## BT_3314 (Thermostable beta-glucosidase B) in Bacteroides thetaiotaomicron [Q8A2J1]

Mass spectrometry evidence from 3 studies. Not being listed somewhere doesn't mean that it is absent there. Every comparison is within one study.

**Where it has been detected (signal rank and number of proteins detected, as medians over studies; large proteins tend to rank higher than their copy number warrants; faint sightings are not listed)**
cultured cells (Bacteroides thetaiotaomicron with Agathobacter rectalis)	#1000 of 2000 (1 study)
cultured cells	#1200 of 2100 (2 studies, 1200 to 1300)

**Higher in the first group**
Bacteroides thetaiotaomicron VPI-5482 cultures in minimal medium; yeast protein vs glucose as sole carbon source: quantified only in Yeast protein (n=3)
Bacteroides thetaiotaomicron grown anaerobically in mGAM medium; co-culture with Agathobacter rectalis vs mono-culture: 1.6x (n=4)

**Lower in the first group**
Bacteroides thetaiotaomicron VPI-5482 cultures in minimal medium; egg-white protein vs yeast protein as sole carbon source: quantified only in Yeast protein (n=4)
whole cells of Bacteroides thetaiotaomicron VPI-5482; BT1221 (G6PDH) deletion vs wild type: 2.5x (n=6)
whole cells of Bacteroides thetaiotaomicron VPI-5482; rokA deletion in ppGpp0 background vs ppGpp0 alone: 1.6x (n=6)